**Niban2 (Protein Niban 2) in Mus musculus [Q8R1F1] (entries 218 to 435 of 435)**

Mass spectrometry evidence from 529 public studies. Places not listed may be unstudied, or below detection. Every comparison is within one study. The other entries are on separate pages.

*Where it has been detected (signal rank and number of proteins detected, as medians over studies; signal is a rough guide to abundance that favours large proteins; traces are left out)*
- forearm bone [#3100 of 6400 (1 study)]
- striatum [#3300 of 7200 (4 studies, 2500 to 4400)]
- femur [#3100 of 6200 (1 study)]
- splenic red pulp macrophages [#3100 of 6400 (1 study)]
- induced regulatory T cells [#2400 of 3800 (1 study)]
- cardiomyocytes [#3000 of 5800 (2 studies, 2600 to 3500)]
- preMegE bone marrow progenitors [#2600 of 4200 (1 study)]
- cerebral cortex [#3300 of 6800 (7 studies, 2500 to 4300)]
- sperm [#2700 of 4600 (2 studies, 2500 to 2900)]
- fetal liver HSPCs [#2500 of 3800 (1 study)]
- pelvis [#3200 of 6100 (1 study)]
- cancer-associated fibroblasts [#3100 of 5500 (1 study)]
- left ventricle [#2900 of 4900 (4 studies, 2400 to 3600)]
- Ba/F3 cells [#3000 of 4900 (1 study)]
- pluripotent stem cells [#3500 of 7000 (1 study)]
- calvaria [#2900 of 4600 (1 study)]
- spinal cord stem cell cultures [#3800 of 7700 (1 study)]
- blood progenitor cells [#3900 of 8300 (1 study)]
- CGR8 cells [#3300 of 6000 (1 study)]
- hematopoietic progenitor cells [#3600 of 6600 (1 study)]
- kidney tubules [#3600 of 6600 (1 study)]
- spermatocytes [#3700 of 7000 (1 study)]
- head [#3400 of 5800 (1 study)]
- pancreatic epithelial cells [#3300 of 5400 (1 study)]
- MIN6 cells [#4200 of 8300 (1 study)]
- hypothalamus [#3800 of 6700 (4 studies, 3000 to 4700)]
- liver [#3700 of 6300 (26 studies, middle half 3100 to 4200)]
- cerebellum [#3900 of 6600 (5 studies, 2800 to 4100)]
- mammary xenograft tumor (Homo sapiens with Mus musculus) [#4400 of 8300 (1 study)]
- mini-oocytes [#4000 of 6000 (1 study)]
- Th2 cells [#4500 of 7100 (1 study)]
- testis [#5000 of 8900 (2 studies, 3900 to 6100)]

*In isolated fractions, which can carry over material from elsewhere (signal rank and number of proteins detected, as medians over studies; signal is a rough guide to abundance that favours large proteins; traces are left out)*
- dermal microvascular endothelial cells, extracellular vesicles [#150 of 3300 (1 study)]
- embryonic fibroblasts, membranes [#200 of 3700 (1 study)]
- C2C12 cells, cytoplasm [#290 of 6900 (1 study)]
- 4T1 cells, extracellular vesicles [#120 of 1100 (1 study)]
- HCA1 hepatocellular carcinoma cells, extracellular vesicles [#95 of 560 (1 study)]
- lung, extracellular vesicles [#210 of 2600 (1 study)]
- 4T1 cells, microvesicles [#100 of 460 (1 study)]
- MH-S cells, extracellular vesicles [#320 of 4300 (1 study)]
- MC3T3-E1 cells, matrix vesicles [#200 of 1600 (1 study)]
- embryonic fibroblasts, cytoplasm [#230 of 2000 (1 study)]
- E0771 LM2 cells, plasma membrane [#300 of 3300 (1 study)]
- 4T1 cells, big extracellular vesicles [#140 of 620 (1 study)]
- mast cell intracellular traps, secretome [#130 of 440 (1 study)]
- iKras PDAC cells, RNA-bound proteins (OOPS interface) [#320 of 2600 (1 study)]
- primary myoblasts, cytoplasm [#410 of 3800 (1 study)]
- lung, soluble fraction [#290 of 1900 (1 study)]
- bone marrow-derived macrophages, culture medium [#230 of 1200 (1 study)]
- TKE2 cells, extracellular vesicles [#230 of 1200 (1 study)]
- 9091 pancreatic cancer cells, culture medium [#350 of 2700 (1 study)]
- pancreatic cancer cells, culture medium [#370 of 2800 (1 study)]
- bone marrow-derived macrophages, extracellular vesicles [#210 of 830 (1 study)]
- M1 myeloid leukemia cells, cell surface [#240 of 990 (1 study)]
- 3T3-J2 fibroblasts, culture medium [#260 of 1100 (1 study)]
- lung, integral membranes [#370 of 2200 (1 study)]
- brain endothelial cells, culture medium [#360 of 2000 (1 study)]
- lung, nuclear extract [#700 of 7400 (1 study)]
- gonadal white adipocytes, culture medium [#700 of 6900 (1 study)]
- small intestinal epithelial cells, cytosol [#610 of 4900 (1 study)]
- lung, insoluble fraction [#390 of 2000 (1 study)]
- bone marrow, cytoplasm [#780 of 7300 (1 study)]
- MC38 cells, culture medium [#400 of 1800 (1 study)]
- astrocytes, culture medium [#600 of 3400 (1 study)]
- brain microvessels, microvascular fragments [#980 of 9100 (1 study)]
- SCLC cells, extracellular vesicles [#510 of 2300 (1 study)]
- hepatic stellate cells, cytosol [#610 of 3100 (1 study)]
- cerebral cortex, cytosol [#1100 of 8200 (1 study)]
- iKras PDAC cells, OOPS organic phase [#690 of 2600 (1 study)]
- hippocampus, cytosol [#1200 of 7800 (1 study)]
- J774 macrophages, light membranes [#810 of 3100 (1 study)]
- 8661 pancreatic cancer cells, culture medium [#780 of 2600 (1 study)]
- bone marrow, membranes [#1500 of 8500 (1 study)]
- cerebral cortex, synaptosomes [#1500 of 8100 (1 study)]
- small intestinal epithelial cells, membranes [#1300 of 6400 (1 study)]
- brain endothelial cells, extracellular vesicles [#1300 of 4900 (1 study)]
- hippocampus, synaptosomes [#1800 of 8100 (1 study)]
- heart left ventricle, soluble fraction [#1500 of 5500 (1 study)]
- C2C12 cells, nucleus [#1700 of 5800 (1 study)]

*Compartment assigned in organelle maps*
- plasma membrane [cortical neurons, primary neurons]

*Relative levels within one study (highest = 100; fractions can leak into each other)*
- podocytes 100, mesangial cells 39, glomerular endothelial cells 33
- kidney 100, brain 57, liver 37
- cultured microglia 100, BV-2 cells 26, microglia 2
- kidney 100, brain 57, liver 38
- lung 100, stomach 27, large intestine 23, spleen 15, down to liver 5
- sciatic nerve 100, paw skin 75, dorsal root ganglion 55, dorsal spinal cord 8
- fractions of 4T1 cells: large extracellular vesicles 100, blebbisomes 66, 2800 g pellet 59, small extracellular vesicles 44, down to motile vesicles 32

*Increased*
- Lactobacillus reuteri lysate vs untreated, day 8 of differentiation [3T3-L1 adipocytes differentiated in culture]: 1.8x (n=4)
- high-fat diet vs normal chow diet [aorta arch of adult male Ldlr-/- mice]: 2x (n=5)
- high-fat diet vs regular chow diet, 3 months [aorta of Ldlr-deficient mice]: 2x (n=4)
- high-fat diet vs regular chow diet, 6 months [aorta of Ldlr-deficient mice]: 4.3x (n=4)
- anti-IgM + anti-CD40 + IL-4 (40 h) vs naive [B cells purified from lymph nodes of adult C57BL/6 mice]: quantified only in IgM + CD40 + IL-4 (n=3)
- mTOR inhibitor (5 days) vs normal E4.5 [single pre-implantation mouse embryos]: 1.6x (n=4)
- GATA-2 -77 enhancer mutant vs wild type [FACS-sorted blood progenitor cells from mice]: 2.1x (n=3)
- Compound 27 Elovl1 inhibitor (5 days) vs vehicle [cytoplasmic fraction of bone marrow cells from INR leukemic mice co-cultured with bone marrow endothelial cells]: 1.6x (n=3)
- high-fat diet vs normal chow diet [interscapular brown adipose tissue of mice]: 1.7x (n=4)
- Dot1l knockout vs wild type [mouse CD8 T cells activated and expanded in culture for 8 days]: 3.3x (n=4)
- SGC-0946 vs DMSO [mouse CD8 T cells activated and expanded in culture for 8 days]: 1.7x (n=4)
- lysolecithin lesion at 7 dpi vs no injection [corpus callosum of mice]: 1.6x (n=4)
- lysolecithin lesion at 14 dpi vs no injection [corpus callosum of mice]: 1.5x (n=5)
- 2iL to serum/LIF for 1 day vs 2iL [mouse E14Tg2a embryonic stem cells]: 2.4x (n=3)
- 2iL to serum/LIF for 7 days vs 2iL [mouse E14Tg2a embryonic stem cells]: 1.7x (n=3)
- wild-type LSD1 rescue vs Lsd1 knockout [mouse CCE embryonic stem cells]: 1.3x (n=4)
- 8 weeks high-fat diet vs 8 weeks regular chow [epididymal visceral white adipose tissue of mice]: 6.3x (n=5)
- 4 weeks high-fat diet then 4 weeks chow vs 8 weeks regular chow [epididymal visceral white adipose tissue of mice]: 6.8x (n=5)
- medium from Atg7 knockout adipocytes vs medium from wild type adipocytes, both on high-fat diet [medium conditioned for 24 h by gonadal white adipose tissue adipocytes from high-fat-diet-fed mice]: 1.6x (n=4)
- TGFB1 vs untreated, in wild-type hepatocytes [conditioned medium (secretome) of cultured wild-type mouse hepatocytes]: quantified only in WT TGFB1 (n=4)
- unilateral ureteral obstruction vs sham operation [kidney of adult mice]: 18x (n=5)
- Slc6a6 (TauT) knockout vs wild type [Lin-negative leukemia stem cells sorted from spleens of leukemic mice]: 1.5x (n=5)
- CCl4 vs olive oil control [liver of male C57BL/6 mice]: 2x (n=3)
- hepatocyte Tsc1 knockout with RagA GTP vs wild type [livers of adult female mice after 24 h fasting]: 1.4x (n=4)
- advanced NASH (fibrotic) vs normal [liver of mice]: 1.8x (n=8)
- hepatocyte-specific Atg7 knockout vs control [cytoplasmic fraction of livers from 3-month-old C57BL/6 mice]: 5.9x
- hepatocyte Atg7 knockout with p62 S351A vs control [cytoplasmic fraction of livers from 3-month-old C57BL/6 mice]: 7.9x
- 450 mOsm/l medium vs 350 mOsm/l control, both at 37 °C [quiescent primary lung fibroblasts from mice, grown to confluence in culture]: 1.5x (n=2)
- day 21 vs day 7 of osteogenic differentiation [matrix vesicles isolated from extracellular matrix of MC3T3-E1 mouse osteoblast cultures]: 1.6x (n=3)
- E15.5 vs E14 [neocortex lysate of CD-1 mice]: 1.6x (n=3)
- Pkp2 conditional knockout vs control [right ventricle of mice]: 1.7x (n=5)
- high-fat diet, L-NAME and chronic hypoxia vs standard chow diet [right ventricle of adult mice]: 1.8x (n=4)
- chronic hypoxia vs standard chow diet (normoxia) [right ventricle of adult mice]: 1.6x (n=4)
- chronic hypoxia added to high-fat diet and L-NAME vs high-fat diet and L-NAME alone [right ventricle of adult mice]: 1.5x (n=5)
- human aromatase overexpression (AROM+) vs wild type [testis of 11-month-old male mice]: 15x (n=3)
- high-fat diet vs control diet [visceral white adipose tissue of adult male C57BL/6 mice]: 2.1x (n=6)
- high-fat diet in low responders vs control diet [visceral white adipose tissue of adult male C57BL/6 mice]: 1.6x (n=6)

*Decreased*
- low-quality vs standard-quality feeder layer, medium at 6 h [conditioned medium of lethally irradiated mouse 3T3-J2 fibroblast feeder cells]: 1.6x (n=3)
- trametinib plus nintedanib (7 days) vs untreated [secreted proteins in concentrated culture supernatant of mouse 9091 pancreatic cancer cells]: 1.5x (n=3)
- FOXO inhibitor vs none, both with L-carnitine under mTOR inhibitor for 5 days [single pre-implantation mouse embryos]: 1.6x (n=5)
- 4 weeks vs 1 week of age [brain of C57BL/6J mice]: 1.6x (n=9)
- germ-free vs conventional microbiota [cecum of adult female C57BL/6J mice]: 1.7x (n=7)
- neonatal vs normal-hearing adult [cochleae of male BALB/c mice vs cochleae of adult male BALB/c mice]: 3.1x (n=3)
- wild-type C. rodentium-attached cells (6 dpi) vs uninfected [EpCAM+ colonic epithelial cells sorted from distal colon of C57BL/6 mice]: 2x (n=3)
- CRM12 C. rodentium-attached cells (6 dpi) vs uninfected [EpCAM+ colonic epithelial cells sorted from distal colon of C57BL/6 mice]: 1.9x (n=3)
- CYLD-deficient vs wild-type, day 3 of reprogramming [mouse embryonic fibroblasts and early iPSC colonies during reprogramming with Yamanaka factors]: 1.7x (n=3)
- CYLD-deficient vs wild-type, day 4 of reprogramming [mouse embryonic fibroblasts and early iPSC colonies during reprogramming with Yamanaka factors]: 2.4x (n=3)
- Dmxl1 and Dmxl2 double knockout vs control sgRNA [conditioned Opti-MEM medium (secretome) of doxycycline-induced Cas9 mouse embryonic fibroblasts]: 1.6x (n=5)
- 72 h of epiblast-like cell induction vs untreated [mouse embryonic stem cells (E14TG2a) differentiated towards epiblast-like cells]: 1.7x (n=4)
- 2i + LIF medium vs serum + LIF medium [46C mouse embryonic stem cells]: 1.6x (n=2)
- Lsd1 knockout vs wild type [mouse CCE embryonic stem cells]: 1.3x (n=4)
- epiblast-like cells (48 h differentiation) vs naive embryonic stem cells, both wild type [epiblast-like cells differentiated for 48 h from mouse J1 embryonic stem cells vs naive mouse J1 embryonic stem cells cultured in 2i/LIF]: 1.6x (n=3)
- 72 h vs 0 h [mouse embryonic stem cell-derived gastruloids]: 2x (n=3)
- 96 h vs 0 h [mouse embryonic stem cell-derived gastruloids]: 2.6x (n=3)
- 120 h vs 0 h [mouse embryonic stem cell-derived gastruloids]: 2.4x (n=3)
- 48 h vs 0 h [mouse embryonic stem cell-derived gastruloids]: 1.6x (n=3)
- day 4 neutrophils vs day 0 progenitors, control cells [neutrophils differentiated from mouse Hoxb8 cells for 4 days vs mouse Hoxb8 cell-derived progenitors, before differentiation]: 4.7x (n=3)
- Kdm5b knockout pool vs wild type, both with 50 mM ethanol for 24 h [immortalized adult-derived mouse microglial (IMG) cells]: 1.5x (n=3)
- Kdm5b knockout pool vs wild type, both with LPS for 24 h [immortalized adult-derived mouse microglial (IMG) cells]: 1.5x (n=3)
- LPS (24 h) vs untreated [immortalized mouse macrophages (wild type)]: 1.9x (n=3)
- LPS (6 h) vs untreated, in MARCKS knockout cells [immortalized mouse macrophages with CRISPR MARCKS knockout]: 1.5x (n=3)
- LPS (24 h) vs untreated, in MARCKS knockout cells [immortalized mouse macrophages with CRISPR MARCKS knockout]: 1.6x (n=3)
- wild-type Citrobacter rodentium infection vs uninfected [intestinal epithelial cells isolated from the colon of mice]: 1.5x (n=2)
- Foxn1 overexpression vs GFP control, both in hypoxia [cultured mouse keratinocytes co-cultured with dermal fibroblasts]: 1.6x
- NPLC0393 vs no NPLC0393, both with CCl4 [liver of male C57BL/6 mice]: 1.7x (n=3)
- lanifibranor (30 mg/kg, 21 days) vs vehicle [liver of female Lal-/- (lysosomal acid lipase-deficient) mice]: 1.7x (n=4)
- p62 T352A knock-in vs p62 wild type, both with hepatocyte Atg7 knockout [cytoplasmic fraction of livers from 3-month-old C57BL/6 mice]: 2.7x
- IL-4 and IL-33 vs untreated [cultured primary mouse mast cells]: 1.5x (n=4)
- hypoxia vs normoxia, wild type [murine T cells]: 1.8x (n=4)
- corneal abrasion (18 h) vs basal, in Pax6+/- mutant mice [tears of adult male mice]: 1.6x (n=5)

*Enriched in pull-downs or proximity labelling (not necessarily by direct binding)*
- BirA*-Roquin-1 pull-down vs BirA* alone [streptavidin pull-downs of BirA*-fusion proximity labeling in mouse embryonic fibroblasts (MEFs)]: 4.2x (n=4)
- HNF1B pull-down vs IgG control [chromatin immunoprecipitates from formaldehyde-crosslinked kidney of C57BL/6N mice]: quantified only in HNF1B (n=4)
- FLAG-Egr1-uORF pull-down vs NIF control pull-down, with 1 h cLTP [anti-FLAG pull-downs from cultured mouse primary neurons]: 2.7x (n=3)

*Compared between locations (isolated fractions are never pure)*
- big EVs vs small EVs [Mus musculus 4T1 cells]: 2.5x higher (n=3)
- MoVes vs large EVs [extracellular vesicles from mouse 4T1 breast cancer cells]: 3.6x lower (n=3)
- isolated brain endothelial cells vs full brain tissue [Mus musculus]: 10x higher (n=4)
- dorsal spinal cord vs dorsal root ganglia [Mus musculus]: 6.5x lower (n=6)
- BFP-positive vs reporter-negative cells [FACS-sorted cells from mouse embryonic stem cell-derived gastruloids]: 2.7x higher (n=3)
- RFP-positive vs reporter-negative cells [FACS-sorted cells from mouse embryonic stem cell-derived gastruloids]: 5.5x higher (n=3)
- kidney vs brain [Mus musculus]: 1.7x higher (n=2)
- kidney vs liver, ZT4 [Mus musculus nuclear extract]: 3.5x higher (n=3)
- kidney vs liver, ZT7 [Mus musculus nuclear extract]: 4.3x higher (n=3)
- kidney vs liver, ZT10 [Mus musculus nuclear extract]: 4.1x higher (n=3)
- liver vs brain [Mus musculus]: 1.5x lower (n=2)
- lung vs kidney [Mus musculus]: quantified only in lung (n=3)
- lung vs liver, ZT7 [Mus musculus nuclear extract]: 30x higher (n=3)
- lung vs liver, ZT10 [Mus musculus nuclear extract]: 26x higher (n=3)
- nucleus vs cytosol [mouse neural stem cells]: 1.9x lower (n=4)
- sorted mast cells vs total peritoneal exudate cells [Mus musculus]: 9.8x higher (n=6)
- pDC vs cDC2 [Mus musculus]: 2x lower (n=4)
- podocytes vs endothelial cells [Mus musculus]: 3x higher (n=5)
- TIS vs parental cell lysate [Mus musculus T-cell blasts]: 28x higher (n=3)
- exosomes vs parental cell lysate [Mus musculus T-cell blasts]: 21x higher (n=3)
- TIS vs parental cell lysate [Mus musculus T-cell blasts]: 26x higher (n=3)

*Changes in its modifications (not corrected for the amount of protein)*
- S628 phosphorylation (Q8R1F1): 450 mOsm/l medium vs 350 mOsm/l control, both at 37 °C [quiescent primary lung fibroblasts from mice, grown to confluence in culture]: 1.4x higher (n=2)
- S628 phosphorylation (Q8R1F1): Fgfr2 lacking exon 18 fused to Bicc1 vs full-length Fgfr2 fused to Bicc1 [mouse NMuMG mammary epithelial cells stably expressing the indicated construct]: 2.3x lower (n=3)
- S650 phosphorylation (Q8R1F1): dexamethasone vs untreated, both insulin-stimulated [mouse 3T3-L1 adipocytes differentiated in culture]: 2.7x higher (n=4)
- S650 phosphorylation (Q8R1F1): TNF vs untreated, both insulin-stimulated [mouse 3T3-L1 adipocytes differentiated in culture]: 2.2x lower (n=4)
- S650 phosphorylation (Q8R1F1): Fgfr2 lacking exon 18 overexpression vs GFP [mouse NMuMG mammary epithelial cells stably expressing the indicated construct]: 2.8x higher (n=4)
- S650 phosphorylation (Q8R1F1): Fgfr2 lacking exon 18 vs full-length Fgfr2 [mouse NMuMG mammary epithelial cells stably expressing the indicated construct]: 2.6x higher (n=4)
- S653 phosphorylation (Q8R1F1): insulin (100 nM, 10 min) vs no insulin, in dexamethasone-treated cells [mouse 3T3-L1 adipocytes differentiated in culture]: 3.9x higher (n=4)
- S653 phosphorylation (Q8R1F1): chronic insulin vs untreated, both insulin-stimulated [mouse 3T3-L1 adipocytes differentiated in culture]: 3.4x lower (n=4)
- S653 phosphorylation (Q8R1F1): dexamethasone vs untreated, both insulin-stimulated [mouse 3T3-L1 adipocytes differentiated in culture]: 2.4x higher (n=4)
- S653 phosphorylation (Q8R1F1): Fgfr2 lacking exon 18 overexpression vs GFP [mouse NMuMG mammary epithelial cells stably expressing the indicated construct]: 1.9x higher (n=4)
- S653 phosphorylation (Q8R1F1): Fgfr2 lacking exon 18 vs full-length Fgfr2 [mouse NMuMG mammary epithelial cells stably expressing the indicated construct]: 1.8x higher (n=4)
- S653 phosphorylation (Q8R1F1): Fgfr2 lacking exon 18 fused to Bicc1 vs full-length Fgfr2 fused to Bicc1 [mouse NMuMG mammary epithelial cells stably expressing the indicated construct]: 1.9x higher (n=3)
- S670 phosphorylation (Q8R1F1): insulin (100 nM, 10 min) vs no insulin, in dexamethasone-treated cells [mouse 3T3-L1 adipocytes differentiated in culture]: 7.4x higher (n=4)
- S670 phosphorylation (Q8R1F1): Fgfr2 lacking exon 18 overexpression vs GFP [mouse NMuMG mammary epithelial cells stably expressing the indicated construct]: 2x lower (n=4)
- S670 phosphorylation (Q8R1F1): Fgfr2 lacking exon 18 vs full-length Fgfr2 [mouse NMuMG mammary epithelial cells stably expressing the indicated construct]: 2.9x lower (n=4)
- S674 phosphorylation (Q8R1F1): dexamethasone vs untreated, both insulin-stimulated [mouse 3T3-L1 adipocytes differentiated in culture]: 4.4x higher (n=4)
- S674 phosphorylation (Q8R1F1): Fgfr2 lacking exon 18 vs full-length Fgfr2 [mouse NMuMG mammary epithelial cells stably expressing the indicated construct]: 1.5x lower (n=4)
- S685 phosphorylation (Q8R1F1): dexamethasone vs untreated, both insulin-stimulated [mouse 3T3-L1 adipocytes differentiated in culture]: 3.2x higher (n=4)
- S685 phosphorylation (Q8R1F1): dexamethasone vs untreated, both unstimulated [mouse 3T3-L1 adipocytes differentiated in culture]: 3.6x higher (n=4)
- S686 phosphorylation (Q8R1F1): dexamethasone vs untreated, both insulin-stimulated [mouse 3T3-L1 adipocytes differentiated in culture]: 3.6x higher (n=4)
- S686 phosphorylation (Q8R1F1): dexamethasone vs untreated, both unstimulated [mouse 3T3-L1 adipocytes differentiated in culture]: 3.4x higher (n=4)
- S695 phosphorylation (Q8R1F1): insulin (100 nM, 10 min) vs no insulin, in control cells [mouse 3T3-L1 adipocytes differentiated in culture]: 1.6x higher (n=6)
- S695 phosphorylation (Q8R1F1): insulin (100 nM, 10 min) vs no insulin, in dexamethasone-treated cells [mouse 3T3-L1 adipocytes differentiated in culture]: 2.7x higher (n=4)
- S695 phosphorylation (Q8R1F1): dexamethasone vs untreated, both insulin-stimulated [mouse 3T3-L1 adipocytes differentiated in culture]: 2.5x higher (n=4)
- S695 phosphorylation (Q8R1F1): antimycin A vs untreated, both insulin-stimulated [mouse 3T3-L1 adipocytes differentiated in culture]: 1.7x lower (n=4)
- S695 phosphorylation (Q8R1F1): Fgfr2 lacking exon 18 overexpression vs GFP [mouse NMuMG mammary epithelial cells stably expressing the indicated construct]: 1.6x lower (n=4)
- S695 phosphorylation (Q8R1F1): Fgfr2 lacking exon 18 vs full-length Fgfr2 [mouse NMuMG mammary epithelial cells stably expressing the indicated construct]: 1.7x lower (n=4)
- S695 phosphorylation (Q8R1F1): Fgfr2 lacking exon 18 fused to Bicc1 vs full-length Fgfr2 fused to Bicc1 [mouse NMuMG mammary epithelial cells stably expressing the indicated construct]: 2x lower (n=3)
- S699 phosphorylation (Q8R1F1): insulin (100 nM, 10 min) vs no insulin, in control cells [mouse 3T3-L1 adipocytes differentiated in culture]: 1.7x higher (n=6)
- S699 phosphorylation (Q8R1F1): insulin (100 nM, 10 min) vs no insulin, in dexamethasone-treated cells [mouse 3T3-L1 adipocytes differentiated in culture]: 2.7x higher (n=4)
- S699 phosphorylation (Q8R1F1): dexamethasone vs untreated, both insulin-stimulated [mouse 3T3-L1 adipocytes differentiated in culture]: 2.1x higher (n=4)
- S699 phosphorylation (Q8R1F1): antimycin A vs untreated, both insulin-stimulated [mouse 3T3-L1 adipocytes differentiated in culture]: 1.9x lower (n=4)
- T655 phosphorylation (Q8R1F1): dexamethasone vs untreated, both unstimulated [mouse 3T3-L1 adipocytes differentiated in culture]: 2.6x higher (n=4)
- Y397 phosphotyrosine (Q8R1F1): Fgfr2 lacking exon 18 vs full-length Fgfr2 [mouse NMuMG mammary epithelial cells stably expressing the indicated construct]: 2.1x higher (n=3)
- Y482 phosphotyrosine (Q8R1F1): Fgfr2 lacking exon 18 vs full-length Fgfr2 [mouse NMuMG mammary epithelial cells stably expressing the indicated construct]: 2.3x higher (n=3)